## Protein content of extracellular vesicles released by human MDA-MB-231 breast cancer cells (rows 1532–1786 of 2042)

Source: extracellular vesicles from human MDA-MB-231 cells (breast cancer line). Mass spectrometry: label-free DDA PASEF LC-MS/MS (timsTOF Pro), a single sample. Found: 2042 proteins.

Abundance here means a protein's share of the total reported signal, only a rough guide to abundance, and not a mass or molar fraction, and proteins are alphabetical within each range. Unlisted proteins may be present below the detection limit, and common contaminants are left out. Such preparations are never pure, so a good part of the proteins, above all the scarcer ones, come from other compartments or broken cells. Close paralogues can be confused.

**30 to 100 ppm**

| symbol | accession |
| --- | --- |
| AAK1 | Q2M2I8 |
| AAR2 | Q9Y312 |
| ABCC4 | O15439 |
| ABHD14B | Q96IU4 |
| ACAA1 | P09110 |
| ACACA | Q13085 |
| ACAT2 | Q9BWD1 |
| ADAM17 | P78536 |
| AGL | P35573 |
| AIFM1 | O95831 |
| AIFM2 | Q9BRQ8 |
| AKR1B10 | O60218 |
| ALDH7A1 | P49419 |
| ANKHD1 | Q8IWZ3 |
| ANO10 | Q9NW15 |
| ARHGAP1 | Q07960 |
| ASS1 | P00966 |
| ATP2C1 | P98194 |
| ATRN | O75882 |
| B4GALT1 | P15291 |
| BAIAP2 | Q9UQB8 |
| BLMH | Q13867 |
| BROX | Q5VW32 |
| BZW1 | Q7L1Q6 |
| C2 | P06681 |
| CAMK1 | Q14012 |
| CAV2 | P51636 |
| CHD4 | Q14839 |
| CHMP1A | Q9HD42 |
| CHMP2A | O43633 |
| CHMP3 | Q9Y3E7 |
| CILP | O75339 |
| CKAP5 | Q14008 |
| CKB | P12277 |
| CNPY2 | Q9Y2B0 |
| COL6A3 | P12111 |
| COPS5 | Q92905 |
| COPZ1 | P61923 |
| CPD | O75976 |
| CSNK1A1 | P48729 |
| CTSA | P10619 |
| CUL1 | Q13616 |
| CUTA | O60888 |
| DNAJC13 | O75165 |
| DOCK7 | Q96N67 |
| DYNLRB2 | Q8TF09 |
| ECH1 | Q13011 |
| ECI1 | P42126 |
| EIF2A | Q9BY44 |
| EIF4A2 | Q14240 |
| EMC1 | Q8N766 |
| ENO2 | P09104 |
| ENPP1 | P22413 |
| ENPP2 | Q13822 |
| EPHB2 | P29323 |
| ERGIC1 | Q969X5 |
| ESD | P10768 |
| EXOC2 | Q96KP1 |
| EXOC7 | Q9UPT5 |
| EXTL2 | Q9UBQ6 |
| FAM177A1 | Q8N128 |
| FAM98B | Q52LJ0 |
| FAS | P25445 |
| FGR | P09769 |
| FKBP5 | Q13451 |
| FLII | Q13045 |
| FMNL1 | O95466 |
| FRYL | O94915 |
| FTL | P02792 |
| FYN | P06241 |
| GBE1 | Q04446 |
| GCA | P28676 |
| GLB1 | P16278 |
| GLG1 | Q92896 |
| GMDS | O60547 |
| GMFB | P60983 |
| GNAI1 | P63096 |
| GNAO1 | P09471 |
| GNE | Q9Y223 |
| GOLGA7 | Q7Z5G4 |
| GOLM1 | Q8NBJ4 |
| GPHN | Q9NQX3 |
| GRSF1 | Q12849 |
| GSDME | O60443 |
| GTF2I | P78347 |
| H2AZ1 | P0C0S5 |
| H2AZ2 | Q71UI9 |
| HDAC1 | Q13547 |
| HECTD1 | Q9ULT8 |
| HERC4 | Q5GLZ8 |
| HEXB | P07686 |
| HS2ST1 | Q7LGA3 |
| HSPA4L | O95757 |
| HTRA1 | Q92743 |
| IARS2 | Q9NSE4 |
| IGF2BP2 | Q9Y6M1 |
| INS | P01308 |
| INS-IGF2 | F8WCM5 |
| ITCH | Q96J02 |
| ITGB1BP1 | O14713 |
| KIF2A | O00139 |
| KIF4A | O95239 |
| KPNA4 | O00629 |
| LARP1 | Q6PKG0 |
| LAS1L | Q9Y4W2 |
| LOXL2 | Q9Y4K0 |
| LRP1 | Q07954 |
| LRRFIP2 | Q9Y608 |
| LSM12 | Q3MHD2 |
| LSM2 | Q9Y333 |
| LUC7L2 | Q9Y383 |
| LUM | P51884 |
| LYPLA1 | O75608 |
| LYPLA2 | O95372 |
| MARK2 | Q7KZI7 |
| MBOAT7 | Q96N66 |
| MCTS1 | Q9ULC4 |
| METAP2 | P50579 |
| MMP14 | P50281 |
| MOGS | Q13724 |
| MTA2 | O94776 |
| MYO1D | O94832 |
| NAA15 | Q9BXJ9 |
| NCBP1 | Q09161 |
| NCLN | Q969V3 |
| NDUFA5 | Q16718 |
| NDUFS1 | P28331 |
| NFKB2 | Q00653 |
| NIPSNAP1 | Q9BPW8 |
| NLE1 | Q9NVX2 |
| NPC1 | O15118 |
| NUDCD2 | Q8WVJ2 |
| NUDT1 | P36639 |
| NUMA1 | Q14980 |
| NUP133 | Q8WUM0 |
| NUP205 | Q92621 |
| NUP210 | Q8TEM1 |
| OCC1 | Q8TAD7 |
| OGDH | Q02218 |
| PALS2 | Q9NZW5 |
| PDS5A | Q29RF7 |
| PELO | Q9BRX2 |
| PFDN1 | O60925 |
| PFDN4 | Q9NQP4 |
| PFDN5 | Q99471 |
| PGRMC2 | O15173 |
| PIN1 | Q13526 |
| PIPSL | A2A3N6 |
| PITPNB | P48739 |
| PKLR | P30613 |
| PLAA | Q9Y263 |
| PLK1 | P53350 |
| PLOD1 | Q02809 |
| PLXNA2 | O75051 |
| PNPO | Q9NVS9 |
| POLDIP2 | Q9Y2S7 |
| POLR1C | O15160 |
| PPID | Q08752 |
| PPP1R12A | O14974 |
| PPP3CB | P16298 |
| PRC1 | O43663 |
| PREP | P48147 |
| PRG4 | Q92954 |
| PRKCA | P17252 |
| PRKCI | P41743 |
| PRPF6 | O94906 |
| PRSS23 | O95084 |
| PRXL2A | Q9BRX8 |
| PSAT1 | Q9Y617 |
| PSMA6 | P60900 |
| PSMB6 | P28072 |
| PSMD5 | Q16401 |
| PTPRF | P10586 |
| PTPRG | P23470 |
| QRICH1 | Q2TAL8 |
| RAB2B | Q8WUD1 |
| RAB32 | Q13637 |
| RAB3D | O95716 |
| RAB3GAP2 | Q9H2M9 |
| RAB4A | P20338 |
| RANBP2 | P49792 |
| RANBP6 | O60518 |
| RANBP9 | Q96S59 |
| RBBP4 | Q09028 |
| RBMX | P38159 |
| RCC1 | P18754 |
| RDH11 | Q8TC12 |
| RELN | P78509 |
| RFC4 | P35249 |
| RHOC | P08134 |
| RO60 | P10155 |
| RPA2 | P15927 |
| RPL23A | P62750 |
| RPL29 | P47914 |
| S100A9 | P06702 |
| SAR1B | Q9Y6B6 |
| SBDS | Q9Y3A5 |
| SCAMP1 | O15126 |
| SCFD1 | Q8WVM8 |
| SCP2 | P22307 |
| SCYL2 | Q6P3W7 |
| SEMA4B | Q9NPR2 |
| SEPTIN8 | Q92599 |
| SERPINB1 | P30740 |
| SERPINB6 | P35237 |
| SERPINE2 | P07093 |
| SF3A1 | Q15459 |
| SF3B5 | Q9BWJ5 |
| SH3KBP1 | Q96B97 |
| SLC1A4 | P43007 |
| SLC25A24 | Q6NUK1 |
| SLC25A4 | P12235 |
| SLC38A1 | Q9H2H9 |
| SLC39A6 | Q13433 |
| SMAP | O00193 |
| SMARCE1 | Q969G3 |
| SMOC1 | Q9H4F8 |
| SOD2 | P04179 |
| SPTLC1 | O15269 |
| SRSF2 | Q01130 |
| STEAP3 | Q658P3 |
| SUGT1 | Q9Y2Z0 |
| SUMO1P1 | G2XKQ0 |
| SURF4 | O15260 |
| TAOK1 | Q7L7X3 |
| TAX1BP3 | O14907 |
| TBL3 | Q12788 |
| TCERG1 | O14776 |
| TGOLN2 | O43493 |
| THBS4 | P35443 |
| TM9SF4 | Q92544 |
| TMBIM1 | Q969X1 |
| TMEM30A | Q9NV96 |
| TMX3 | Q96JJ7 |
| TNXB | P22105 |
| TOLLIP | Q9H0E2 |
| TOR1AIP2 | Q8NFQ8 |
| TRA2B | P62995 |
| TRAP1 | Q12931 |
| TSPAN14 | Q8NG11 |
| TSPAN6 | O43657 |
| TSPAN9 | O75954 |
| TUBB4A | P04350 |
| TUBG1 | P23258 |
| TUBG2 | Q9NRH3 |
| UBE2L3 | P68036 |
| UBE2S | Q16763 |
| UBE2V2 | Q15819 |
| UCK2 | Q9BZX2 |
| UNC13D | Q70J99 |
| UTP4 | Q969X6 |
| VBP1 | P61758 |
| WDR18 | Q9BV38 |
| WDR26 | Q9H7D7 |
| XPO7 | Q9UIA9 |